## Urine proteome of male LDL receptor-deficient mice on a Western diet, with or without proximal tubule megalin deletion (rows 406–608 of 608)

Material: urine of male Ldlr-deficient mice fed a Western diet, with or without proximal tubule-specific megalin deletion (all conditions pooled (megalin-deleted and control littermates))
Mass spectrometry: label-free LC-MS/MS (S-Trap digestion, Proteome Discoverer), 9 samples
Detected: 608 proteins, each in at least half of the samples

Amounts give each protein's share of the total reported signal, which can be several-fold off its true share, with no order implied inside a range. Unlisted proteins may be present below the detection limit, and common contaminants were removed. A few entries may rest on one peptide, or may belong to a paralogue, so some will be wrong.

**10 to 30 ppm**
Angptl7 Angiopoietin-related protein 7 [Q8R1Q3]
Antxr1 Anthrax toxin receptor 1 [Q9CZ52]
Arhgdib Rho GDP-dissociation inhibitor 2 [Q61599]
Arsb Arylsulfatase B [P50429]
Atp6v1a V-type proton ATPase catalytic subunit A [P50516]
C1qa Complement C1q subcomponent subunit A [P98086]
C1s1 Complement C1s-1 subcomponent [Q8CG14]
Ca4 Carbonic anhydrase 4 [Q64444]
Cant1 Soluble calcium-activated nucleotidase 1 [Q8VCF1]
Chia Acidic mammalian chitinase [Q91XA9]
Clic4 Chloride intracellular channel protein 4 [Q9QYB1]
Col6a5 Collagen alpha-5(VI) chain [A6H584]
Creg1 Protein CREG1 [O88668]
Ddt D-dopachrome decarboxylase [O35215]
Dkk3 Dickkopf-related protein 3 [Q9QUN9]
Dsg2 Desmoglein-2 [O55111]
Efnb2 Ephrin-B2 [P52800]
Elane Neutrophil elastase [Q3UP87]
Esd S-formylglutathione hydrolase [Q9R0P3]
Fetub Fetuin-B [Q9QXC1]
Fgg Fibrinogen gamma chain [Q8VCM7]
Fkbp1a Peptidyl-prolyl cis-trans isomerase FKBP1A [P26883]
FRRS1 Ferric-chelate reductase 1 [Q8K385]
Fuca1 Tissue alpha-L-fucosidase [Q99LJ1]
Fuca2 Plasma alpha-L-fucosidase [Q99KR8]
Gm11437 Uncharacterized protein C17orf78 homolog [Q5QR91]
Gpx6 Glutathione peroxidase 6 [Q91WR8]
Grb2 Growth factor receptor-bound protein 2 [Q60631]
Gsta3 Glutathione S-transferase A3 [P30115]
Hspa8 Heat shock cognate 71 kDa protein [P63017]
Ifnar2 Interferon alpha/beta receptor 2 [O35664]
Ighm Immunoglobulin heavy constant mu [P01872]
Il1rap Interleukin-1 receptor accessory protein [Q61730]
Lamp2 Lysosome-associated membrane glycoprotein 2 [P17047]
Lcn5 Epididymal-specific lipocalin-5 [A2AJB7]
Ldha L-lactate dehydrogenase A chain [P06151]
Masp2 Mannan-binding lectin serine protease 2 [Q91WP0]
Mmp8 Neutrophil collagenase [O70138]
Msn Moesin [P26041]
Mst1 Hepatocyte growth factor-like protein [P26928]
Nhlrc3 NHL repeat-containing protein 3 [Q8CCH2]
Nutf2 Nuclear transport factor 2 [P61971]
Ostf1 Osteoclast-stimulating factor 1 [Q62422]
Pgls 6-phosphogluconolactonase [Q9CQ60]
Ppt2 Lysosomal thioesterase PPT2 [O35448]
Radx RPA-related protein RADX [Q8C779]
S100a6 Protein S100-A6 [P14069]
S100a8 Protein S100-A8 [P27005]
Serpina1f Alpha-1-antitrypsin 1-6 [Q9DCQ7]
Sumo3 Small ubiquitin-related modifier 3 [Q9Z172]
Timp1 Metalloproteinase inhibitor 1 [P12032]
Txndc5 Thioredoxin domain-containing protein 5 [Q91W90]
Vasn Vasorin [Q9CZT5]
Vil1 Villin-1 [Q62468]

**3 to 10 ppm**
Acadm Medium-chain specific acyl-CoA dehydrogenase, mitochondrial [P45952]
Acp1 Low molecular weight phosphotyrosine protein phosphatase [Q9D358]
Actn4 Alpha-actinin-4 [P57780]
Acy3 N-acyl-aromatic-L-amino acid amidohydrolase (carboxylate-forming) [Q91XE4]
Acyp1 Acylphosphatase-1 [P56376]
Adam19 Disintegrin and metalloproteinase domain-containing protein 19 [O35674]
Aga N(4)-(beta-N-acetylglucosaminyl)-L-asparaginase [Q64191]
Ahcy Adenosylhomocysteinase [P50247]
Alpl Alkaline phosphatase, tissue-nonspecific isozyme [P09242]
Anxa5 Annexin A5 [P48036]
Aoah Acyloxyacyl hydrolase [O35298]
Arf3 ADP-ribosylation factor 3 [P61205]
Art3 Ecto-ADP-ribosyltransferase 3 [Q8R2G4]
Atp5f1a ATP synthase F(1) complex subunit alpha, mitochondrial [Q03265]
Atp5f1b ATP synthase F(1) complex catalytic subunit beta, mitochondrial [P56480]
Atp6v1e1 V-type proton ATPase subunit E 1 [P50518]
Btd Biotinidase [Q8CIF4]
C1qc Complement C1q subcomponent subunit C [Q02105]
Calm4 Calmodulin-4 [Q9JM83]
Cd300ld3 CMRF35-like molecule 3 [Q6SJQ5]
Cd44 CD44 antigen [P15379]
Cd55 Complement decay-accelerating factor, GPI-anchored [Q61475]
Cd84 SLAM family member 5 [Q18PI6]
Cdhr2 Cadherin-related family member 2 [E9Q7P9]
Cdhr5 Cadherin-related family member 5 [Q8VHF2]
Clps Colipase [Q9CQC2]
Col5a2 Collagen alpha-2(V) chain [Q3U962]
Col6a1 Collagen alpha-1(VI) chain [Q04857]
Cst5 Cystatin-D [Q9JM84]
Cuzd1 CUB and zona pellucida-like domain-containing protein 1 [P70412]
Cyrib CYFIP-related Rac1 interactor B [Q921M7]
Dmbt1 Scavenger receptor cysteine-rich domain-containing protein DMBT1 [Q60997]
Dpep1 Dipeptidase 1 [P31428]
Dpp7 Dipeptidyl peptidase 2 [Q9ET22]
Egfr Epidermal growth factor receptor [Q01279]
F12 Coagulation factor XII [Q80YC5]
Fam3a Protein FAM3A [Q9D8T0]
Fbln7 Fibulin-7 [Q501P1]
Gas6 Growth arrest-specific protein 6 [Q61592]
Gk Glycerol kinase [Q64516]
Glycam1 Glycosylation-dependent cell adhesion molecule 1 [Q02596]
Got1 Aspartate aminotransferase, cytoplasmic [P05201]
Gpi Glucose-6-phosphate isomerase [P06745]
Gsto1 Glutathione S-transferase omega-1 [O09131]
H2-D1 H-2 class I histocompatibility antigen, D-B alpha chain [P01899]
Hagh Hydroxyacylglutathione hydrolase, mitochondrial [Q99KB8]
Hint1 Adenosine 5'-monophosphoramidase HINT1 [P70349]
Hnrnpa2b1 Heterogeneous nuclear ribonucleoproteins A2/B1 [O88569]
Hpn Serine protease hepsin [O35453]
Hsp90ab1 Heat shock protein HSP 90-beta [P11499]
Hspa5 Endoplasmic reticulum chaperone BiP [P20029]
Il18bp Interleukin-18-binding protein [Q9Z0M9]
Itfg1 T-cell immunomodulatory protein [Q99KW9]
Itm2b Integral membrane protein 2B [O89051]
Kap Kidney androgen-regulated protein [P61110]
Kl Klotho [O35082]
Klkb1 Plasma kallikrein [P26262]
Lgals2 Galectin-2 [Q9CQW5]
Lgmn Legumain [O89017]
Ltbp4 Latent-transforming growth factor beta-binding protein 4 [Q8K4G1]
Mdh2 Malate dehydrogenase, mitochondrial [P08249]
Mfge8 Lactadherin [P21956]
Mme Neprilysin [Q61391]
Mmp3 Stromelysin-1 [P28862]
Mmrn2 Multimerin-2 [A6H6E2]
P01634 Ig kappa chain V-V region MOPC 21
P01662 Ig kappa chain V-III region ABPC 22/PC 9245
P01674 Ig kappa chain V-III region PC 2154
P01786 Ig heavy chain V region MOPC 47A
P03976 Ig kappa chain V-II region 17S29.1
P06330 Ig heavy chain V region AC38 205.12
Patl2 Protein PAT1 homolog 2 [A2ARM1]
Pitpna Phosphatidylinositol transfer protein alpha isoform [P53810]
Ppt1 Palmitoyl-protein thioesterase 1 [O88531]
Prg2 Bone marrow proteoglycan [Q61878]
Prnp Major prion protein [P04925]
Proz Vitamin K-dependent protein Z [Q9CQW3]
Psapl1 Proactivator polypeptide-like 1 [Q8C1C1]
Pycard Apoptosis-associated speck-like protein containing a CARD [Q9EPB4]
Pzp Pregnancy zone protein [Q61838]
Qdpr Dihydropteridine reductase [Q8BVI4]
Rab26 Ras-related protein Rab-26 [Q504M8]
Ran GTP-binding nuclear protein Ran [P62827]
Rgn Regucalcin [Q64374]
Selenof Selenoprotein F [Q9ERR7]
Selenom Selenoprotein M [Q8VHC3]
Slc22a12 Solute carrier family 22 member 12 [Q8CFZ5]
Slc34a1 Sodium-dependent phosphate transport protein 2A [Q60825]
Slc5a2 Sodium/glucose cotransporter 2 [Q923I7]
Slc6a19 Sodium-dependent neutral amino acid transporter B(0)AT1 [Q9D687]
Slurp2 Secreted Ly-6/uPAR domain-containing protein 2 [P0DP59]
Sord Sorbitol dehydrogenase [Q64442]
Tkt Transketolase [P40142]
Tor1aip2 Torsin-1A-interacting protein 2 [Q8BYU6]
Ube2d3 Ubiquitin-conjugating enzyme E2 D3 [P61079]
Ube2v1 Ubiquitin-conjugating enzyme E2 variant 1 [Q9CZY3]
Vsig2 V-set and immunoglobulin domain-containing protein 2 [Q9Z109]
Ywhae 14-3-3 protein epsilon [P62259]

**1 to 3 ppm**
Bax Apoptosis regulator BAX [Q07813]
C1ra Complement C1r-A subcomponent [Q8CG16]
Cubn Cubilin [Q9JLB4]
Dmp1 Dentin matrix acidic phosphoprotein 1 [O55188]
Efhd2 EF-hand domain-containing protein D2 [Q9D8Y0]
Enpep Glutamyl aminopeptidase [P16406]
Ephb4 Ephrin type-B receptor 4 [P54761]
Folh1 Glutamate carboxypeptidase 2 [O35409]
Fstl1 Follistatin-related protein 1 [Q62356]
Gkn3 Gastrokine-3 [Q9D0T7]
Gltpd2 Glycolipid transfer protein domain-containing protein 2 [Q8K0R6]
Gmfb Glia maturation factor beta [Q9CQI3]
Gsta1 Glutathione S-transferase A1 [P13745]
Hykk Hydroxylysine kinase [Q5U5V2]
Ighg1 Ig gamma-1 chain C region, membrane-bound form [P01869]
Jmjd8 JmjC domain-containing protein 8 [Q3TA59]
Lap3 Cytosol aminopeptidase [Q9CPY7]
Lep Leptin [P41160]
Miox Inositol oxygenase [Q9QXN5]
Mstn Growth/differentiation factor 8 [O08689]
Olfml3 Olfactomedin-like protein 3 [Q8BK62]
P01643 Ig kappa chain V-V region MOPC 173
P01665 Ig kappa chain V-III region PC 7043
Pdia6 Protein disulfide-isomerase A6 [Q922R8]
Pkm Pyruvate kinase PKM [P52480]
Plod1 Procollagen-lysine,2-oxoglutarate 5-dioxygenase 1 [Q9R0E2]
Pls1 Plastin-1 [Q3V0K9]
Pter N-acetyltaurine hydrolase [Q60866]
Ptprd Receptor-type tyrosine-protein phosphatase delta [Q64487]
Q91V76 Ester hydrolase C11orf54 homolog
Rgmb Repulsive guidance molecule B [Q7TQ33]
Sdf4 45 kDa calcium-binding protein [Q61112]
St8sia1 Alpha-N-acetylneuraminide alpha-2,8-sialyltransferase [Q64687]
Tuba1b Tubulin alpha-1B chain [P05213]
Ube2l3 Ubiquitin-conjugating enzyme E2 L3 [P68037]
Ube2n Ubiquitin-conjugating enzyme E2 N [P61089]
Ywhab 14-3-3 protein beta/alpha [Q9CQV8]

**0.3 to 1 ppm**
Anxa1 Annexin A1 [P10107]
Cd47 Leukocyte surface antigen CD47 [Q61735]
Clic5 Chloride intracellular channel protein 5 [Q8BXK9]
Cnpy2 Protein canopy homolog 2 [Q9QXT0]
Gdi2 Rab GDP dissociation inhibitor beta [Q61598]
Idi1 Isopentenyl-diphosphate Delta-isomerase 1 [P58044]
P01655 Ig kappa chain V-III region PC 7132
Pck1 Phosphoenolpyruvate carboxykinase, cytosolic [GTP] [Q9Z2V4]
Pinlyp phospholipase A2 inhibitor and Ly6/PLAUR domain-containing protein [Q9CQD7]
Pla2g7 Platelet-activating factor acetylhydrolase [Q60963]
S100a4 Protein S100-A4 [P07091]
Tgm2 Protein-glutamine gamma-glutamyltransferase 2 [P21981]
Ywhag 14-3-3 protein gamma [P61982]

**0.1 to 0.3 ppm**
Elob Elongin-B [P62869]